Dpysl3, Dihydropyrimidinase-related protein 3, Mus musculus (entries 1 to 240 of 481)

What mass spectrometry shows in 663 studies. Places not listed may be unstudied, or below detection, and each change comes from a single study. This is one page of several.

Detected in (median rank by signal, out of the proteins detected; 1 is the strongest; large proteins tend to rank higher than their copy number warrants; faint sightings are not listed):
- cortical neurons (Mus musculus with West Nile virus); #11 of 4800 (1 study)
- hippocampal neurons; #16 of 7300 (2 studies, 13 to 18)
- cortical cultures (Mus musculus with Human alphaherpesvirus 1); #16 of 4100 (1 study)
- mixed forebrain culture; #15 of 3300 (1 study)
- primary neurons; #19 of 5000 (2 studies, 7 to 31)
- cultured hippocampal neurons; #19 of 4400 (1 study)
- cortical neurons; #21 of 5200 (8 studies, middle half 18 to 36)
- cortico-hippocampal neurons; #30 of 3800 (1 study)
- embryonic cerebral cortex; #40 of 6200 (2 studies, 39 to 41)
- spinal cord stem cell cultures; #46 of 4900 (1 study)
- inhibitory forebrain neurons; #42 of 3800 (1 study)
- cardiac outflow tract; #71 of 6200 (1 study)
- neocortex; #70 of 5100 (1 study)
- cone photoreceptors; #44 of 1100 (1 study)
- cortical cultures; #70 of 2700 (2 studies, 24 to 120)
- liver endothelial cells; #93 of 4100 (1 study)
- neural retina; #120 of 6200 (2 studies, 76 to 160)
- peripheral nerve; #83 of 2900 (1 study)
- sciatic nerve; #120 of 5500 (6 studies, 61 to 150)
- retina; #91 of 3000 (16 studies, middle half 59 to 120)
- skin fibroblasts; #120 of 5400 (1 study)
- thoracic aorta; #120 of 4400 (2 studies, 110 to 130)
- hippocampal slice culture; #77 of 1800 (1 study)
- NSC-34 cells; #170 of 6300 (1 study)
- midbrain; #160 of 5100 (1 study)
- liver sinusoidal endothelial cells; #180 of 6500 (1 study)
- spinal cord; #130 of 3300 (6 studies, 51 to 240)
- dorsal root ganglion; #200 of 7900 (3 studies, 160 to 210)
- aortic arch; #94 of 1700 (3 studies, 86 to 180)
- embryo head; #200 of 7400 (1 study)
- aorta; #120 of 2800 (6 studies, 99 to 490)
- Neuro-2a cells; #170 of 5200 (4 studies, 58 to 460)
- rod photoreceptors; #79 of 1100 (1 study)
- aortic root; #120 of 2400 (1 study)
- TtT/GF cells; #120 of 2000 (1 study)
- cortical projection neurons; #100 of 1400 (1 study)
- kidney glomerulus; #260 of 8800 (1 study)
- corpus callosum; #200 of 5100 (2 studies, 170 to 230)
- small mesenteric artery; #92 of 1100 (1 study)
- tenocytes; #220 of 6200 (1 study)
- periodontal ligament; #63 of 500 (1 study)
- cardiac endothelial cells; #140 of 2100 (1 study)
- hypothalamus; #190 of 3900 (9 studies, middle half 170 to 200)
- embryonic heart ventricle; #67 of 500 (1 study)
- superior mesenteric artery; #150 of 2400 (1 study)
- iKras PDAC cells; #220 of 5100 (1 study)
- nucleus accumbens; #130 of 1700 (4 studies, 57 to 350)
- prefrontal cortex; #240 of 5600 (4 studies, 180 to 380)
- astrocytes; #270 of 6800 (2 studies, 110 to 430)
- cortical astrocytes; #200 of 3900 (2 studies, 66 to 340)
- muscle stem cells; #250 of 5900 (2 studies, 210 to 290)
- brainstem; #250 of 5000 (2 studies, 46 to 450)
- forebrain excitatory neurons; #240 of 4700 (1 study)
- C2C12 cells; #280 of 6100 (2 studies, 230 to 340)
- ovary; #300 of 6900 (2 studies, 270 to 330)
- striatum; #260 of 4700 (11 studies, middle half 220 to 440)
- lung fibroblasts; #320 of 7100 (1 study)
- pancreatic epithelial cells; #280 of 5400 (1 study)
- cerebral cortex; #270 of 4400 (16 studies, middle half 84 to 330)
- brain; #270 of 4400 (46 studies, middle half 150 to 390)
- tail tendon; #200 of 2300 (1 study)
- spinal cord neural stem cells; #300 of 5400 (1 study)
- CLU177 cells; #270 of 4100 (1 study)
- ventral tegmental area; #240 of 3200 (1 study)
- GT1-7 cells; #260 of 3700 (1 study)
- thalamus; #330 of 5200 (2 studies, 320 to 340)
- hippocampus; #290 of 4100 (48 studies, middle half 240 to 360)
- cochlea; #170 of 1300 (1 study)
- cortex; #270 of 3400 (4 studies, 140 to 360)
- C2C12 myoblasts; #200 of 1700 (1 study)
- embryonic fibroblasts; #340 of 5000 (25 studies, middle half 280 to 670)
- circle of Willis; #310 of 4000 (1 study)
- Purkinje cells; #250 of 2600 (1 study)
- forepaw; #300 of 3500 (1 study)
- bEnd.3 cells; #380 of 5300 (2 studies, 210 to 560)
- LLC cells; #390 of 5500 (1 study)
- neural stem cells; #330 of 3700 (4 studies, 130 to 560)
- 3T3-L1 adipocytes; #300 of 3000 (1 study)
- primary myoblasts; #390 of 5000 (2 studies, 280 to 510)
- back skin dermis; #250 of 1900 (1 study)
- middle cerebral artery; #200 of 1100 (1 study)
- frontal cortex; #410 of 4200 (3 studies, 280 to 730)
- ear dermis; #280 of 2000 (1 study)
- glomerular endothelial cells; #410 of 4000 (1 study)
- suprachiasmatic nucleus; #250 of 1500 (1 study)
- forebrain; #450 of 4700 (2 studies, 180 to 720)
- granulosa cells; #370 of 3200 (1 study)
- olfactory bulb; #400 of 3600 (3 studies, 21 to 920)
- dentate gyrus; #410 of 3800 (2 studies, 380 to 440)
- tendon; #380 of 3000 (2 studies, 200 to 550)
- large intestine; #600 of 7300 (1 study)
- neural progenitor cells; #350 of 2400 (3 studies, 53 to 1100)
- medial forebrain bundle; #280 of 1500 (1 study)
- right atrium; #540 of 5500 (2 studies, 440 to 650)
- testis; #550 of 5500 (8 studies, middle half 450 to 620)
- MPC3 cells; #380 of 2500 (1 study)
- cecum; #500 of 4200 (1 study)
- ventral mesencephalon; #300 of 1500 (1 study)
- Renca cells; #240 of 920 (1 study)
- paw skin; #660 of 6900 (2 studies, 530 to 800)
- motor cortex; #370 of 2100 (1 study)
- pancreatic ductal adenocarcinoma xenograft (Homo sapiens with Mus musculus); #430 of 2800 (1 study)
- carotid artery; #150 of 300 (1 study)
- stomach; #740 of 7700 (3 studies, 530 to 900)
- lung; #630 of 5400 (20 studies, middle half 470 to 790)
- NIH-3T3 cells; #560 of 4300 (9 studies, middle half 400 to 710)
- spleen; #740 of 7000 (10 studies, middle half 620 to 1100)
- back skin; #530 of 3600 (1 study)
- colon; #520 of 3300 (12 studies, middle half 470 to 580)
- visceral adipose tissue; #730 of 6300 (2 studies, 160 to 1300)
- medial prefrontal cortex; #450 of 2400 (1 study)
- subcutaneous adipose tissue; #730 of 6200 (2 studies, 200 to 1200)
- left atrium; #670 of 5300 (2 studies, 500 to 840)
- head; #730 of 5800 (1 study)
- humerus; #150 of 240 (1 study)
- calvarial osteoblasts; #680 of 4800 (1 study)
- seminal vesicle; #230 of 560 (1 study)
- glomeruli; #970 of 9700 (1 study)
- cornea; #350 of 1100 (1 study)
- lymph node fibroblastic reticular cells; #540 of 2800 (1 study)
- colon (Mus musculus with Citrobacter rodentium); #720 of 4700 (1 study)
- caudate putamen; #420 of 1500 (1 study)
- C2C12 myotubes; #680 of 3800 (3 studies, 240 to 820)
- subcutaneous white adipose tissue; #870 of 6100 (3 studies, 610 to 1300)
- cecal submucosal edema; #520 of 2100 (1 study)
- mesangial cells; #680 of 3500 (1 study)
- cerebellum; #710 of 3600 (11 studies, middle half 190 to 820)
- diaphragm; #940 of 6100 (1 study)
- kidney (Mus musculus with Mouse kidney parvovirus); #550 of 2100 (1 study)
- lung adenocarcinoma cells; #920 of 5500 (1 study)
- reprogrammed hepatocytes; #760 of 3800 (1 study)
- epididymal white adipose tissue; #870 of 4800 (5 studies, 560 to 1900)
- somites; #1100 of 7500 (1 study)
- microglia; #980 of 6000 (7 studies, 59 to 4000)
- hippocampal CA pyramidal cell layer; #780 of 3800 (1 study)
- cortical GFP-negative cells; #820 of 3900 (2 studies, 740 to 890)
- skeletal muscle endothelial cells; #370 of 810 (1 study)
- right ventricle; #920 of 4800 (4 studies, 910 to 1700)
- anterior presomitic mesoderm; #1200 of 7500 (1 study)
- blood plasma; #660 of 2400 (1 study)
- adipose tissue; #1100 of 6500 (1 study)
- retinal progenitor cells; #940 of 4700 (1 study)
- alveolar type 2 cells; #840 of 3700 (1 study)
- skin; #710 of 2600 (4 studies, 230 to 1200)
- neuroblastoma tumor; #1300 of 8200 (2 studies, 690 to 1800)
- fibroblasts; #1100 of 6400 (2 studies, 270 to 2000)
- left ventricle; #960 of 4700 (6 studies, 800 to 1900)
- lung tumor; #990 of 5000 (2 studies, 950 to 1000)
- ileum; #880 of 3800 (2 studies, 310 to 1500)
- pericytes; #1000 of 5000 (1 study)
- NCU10K cells; #880 of 3600 (1 study)
- submandibular gland; #910 of 3900 (1 study)
- gonadal adipose tissue; #1200 of 6400 (1 study)
- pulmonary artery smooth muscle cells; #700 of 2200 (1 study)
- cardiomyocytes; #930 of 3900 (2 studies, 480 to 1400)
- posterior presomitic mesoderm; #1300 of 7400 (1 study)
- blood myeloid cells; #1200 of 6000 (1 study)
- peritoneal macrophages; #1300 of 6800 (1 study)
- flexor digitorum brevis muscle; #640 of 1700 (1 study)
- thymus; #1400 of 7900 (2 studies, 1300 to 1500)
- round spermatids; #1200 of 6100 (2 studies, 870 to 1600)
- soleus muscle; #1000 of 4200 (7 studies, 900 to 2900)
- sublingual gland; #990 of 3900 (1 study)
- spermatogonia; #1400 of 7300 (1 study)
- proximal colon; #1300 of 5900 (1 study)
- AML12 cells; #1100 of 4100 (3 studies, 730 to 4800)
- abscess interface (Mus musculus with Staphylococcus aureus); #790 of 2200 (1 study)
- prostate; #940 of 3100 (2 studies, 710 to 1200)
- heart left ventricle; #870 of 2500 (6 studies, 280 to 1000)
- distal colon; #1300 of 6000 (1 study)
- heart; #1000 of 3700 (32 studies, middle half 620 to 1300)
- skeletal muscle; #1000 of 3500 (14 studies, middle half 900 to 1300)
- glomerulus; #1100 of 4200 (5 studies, 570 to 1400)
- calvaria; #1200 of 4600 (1 study)
- dentate gyrus granule cell layer; #1100 of 3700 (1 study)
- T cells; #1200 of 4300 (2 studies, 910 to 1400)
- muscle; #1100 of 3500 (1 study)
- muscle-tendon junction; #1100 of 3400 (1 study)
- bone marrow; #1500 of 6200 (3 studies, 1100 to 1700)
- lung endothelial cells; #560 of 900 (1 study)
- hepatocellular carcinoma tumor; #640 of 1100 (1 study)
- small intestine; #1500 of 6000 (2 studies)
- muscle satellite cells; #1000 of 2700 (1 study)
- intestine; #1600 of 6000 (4 studies, 1100 to 1600)
- jejunum; #1500 of 5400 (3 studies, 560 to 1800)
- peritoneal exudate cells; #1400 of 4700 (1 study)
- peritoneal mast cells; #1400 of 4700 (1 study)
- femur; #1300 of 3700 (2 studies, 250 to 2400)
- N9 microglia; #1700 of 6300 (1 study)
- mini-oocytes; #1700 of 6000 (1 study)
- lung tumor-derived cells; #940 of 1800 (1 study)
- rectus femoris muscle; #1100 of 2700 (1 study)
- hippocampal graft (Homo sapiens with Mus musculus); #2000 of 7600 (1 study)
- brown adipose tissue; #1600 of 4600 (9 studies, middle half 1400 to 2000)
- KP-1 cells; #1400 of 3600 (1 study)
- gastrocnemius muscle; #1400 of 3400 (5 studies, 1200 to 1800)
- lens; #1300 of 3100 (2 studies, 970 to 1700)
- trachea; #850 of 1300 (1 study)
- cortical thymic epithelial cells; #1300 of 2900 (1 study)
- brain endothelial cells; #1700 of 4900 (4 studies, 1300 to 2100)
- kidney abscess (Mus musculus with Staphylococcus aureus); #1100 of 2100 (1 study)
- forearm bone; #1900 of 6400 (1 study)
- quadriceps muscle; #1600 of 4200 (2 studies, 1500 to 1700)
- intestinal crypts; #1500 of 3800 (2 studies, 790 to 2200)
- heart infarct border zone; #1300 of 2900 (1 study)
- CGR8 cells; #1900 of 6000 (1 study)
- cytotoxic T cells; #2100 of 6800 (2 studies, 2100 to 2200)
- tibialis anterior muscle; #1300 of 2500 (2 studies, 1200 to 1400)
- embryonic stem cells; #1900 of 5000 (17 studies, middle half 1400 to 2800)
- renal proximal tubule cells; #1200 of 2000 (1 study)
- gonadal white adipocytes; #2300 of 7600 (1 study)
- gastruloids; #2000 of 5000 (1 study)
- kidney; #2000 of 5200 (21 studies, middle half 1600 to 2400)
- embryo; #2100 of 5700 (1 study)
- kidney cortex; #1200 of 1800 (1 study)
- synovial fluid; #1300 of 2000 (1 study)
- pluripotent stem cells; #2500 of 7000 (1 study)
- cerebrospinal fluid; #1300 of 2000 (2 studies, 1200 to 1400)
- sperm; #2000 of 4600 (2 studies, 1900 to 2100)
- cultured microglia; #2700 of 7000 (1 study)
- spermatocytes; #2700 of 7000 (1 study)
- extensor digitorum longus muscle; #2000 of 3400 (2 studies, 990 to 2900)
- pancreatic islets; #2600 of 5700 (4 studies, 1700 to 4800)
- saliva; #1800 of 2700 (1 study)
- KPK cells; #2100 of 3700 (1 study)
- cancer-associated fibroblasts; #2600 of 5500 (1 study)
- pancreas; #3000 of 7400 (2 studies, 2300 to 3700)
- pelvis; #2800 of 6100 (1 study)
- B16-F10 cells; #3200 of 7400 (1 study)
- small cell lung cancer cells; #2800 of 5700 (1 study)
- colon epithelial cells; #3100 of 6800 (3 studies, 1400 to 4500)
- intestinal epithelial cells; #3200 of 7300 (1 study)
- bone marrow-derived macrophages; #3100 of 6400 (2 studies, 2200 to 4100)
- liver; #3000 of 5700 (42 studies, middle half 2500 to 3600)
- CD8+ T cells; #3600 of 7700 (3 studies, 610 to 4900)
- gastric epithelial cells; #2700 of 4400 (1 study)
- liver-recruited macrophages; #2800 of 4600 (1 study)
- podocytes; #3100 of 5500 (2 studies, 1600 to 4700)
- nucleus pulposus; #2800 of 4300 (1 study)
- mammary xenograft tumor (Homo sapiens with Mus musculus); #4000 of 8100 (1 study)